## HNRNPDL – Heterogeneous nuclear ribonucleoprotein D-like, Gallus gallus

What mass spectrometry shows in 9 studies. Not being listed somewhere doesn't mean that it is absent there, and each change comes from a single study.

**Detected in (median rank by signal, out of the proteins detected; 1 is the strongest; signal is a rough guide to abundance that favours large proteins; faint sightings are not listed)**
* embryonic fibroblasts; no. 270 of 2300 (1 study)
* bursa of Fabricius (Gallus gallus with Reticuloendotheliosis virus); no. 430 of 5600 (1 study)
* DT40 cells; no. 410 of 5100 (2 studies, 410 to 420)
* brain; no. 510 of 6300 (1 study)
* DF-1 cells (Gallus gallus with Infectious bursal disease virus); no. 520 of 2900 (1 study)
* midbrain; no. 830 of 5800 (1 study)
* liver; no. 980 of 5300 (1 study)
* DF-1 cells; no. 720 of 2800 (1 study)

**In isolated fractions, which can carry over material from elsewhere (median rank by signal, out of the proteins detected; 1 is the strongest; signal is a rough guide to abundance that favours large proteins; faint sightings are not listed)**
* DT40 cells, chromatin; no. 24 of 4200 (1 study)

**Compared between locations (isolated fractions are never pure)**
* migrasomes (collagen) vs cell body [Gallus gallus embryo cells]: 2.6x lower (n=3)
* migrasomes (trypsin) vs cell body [Gallus gallus embryo cells]: 2.5x lower (n=2)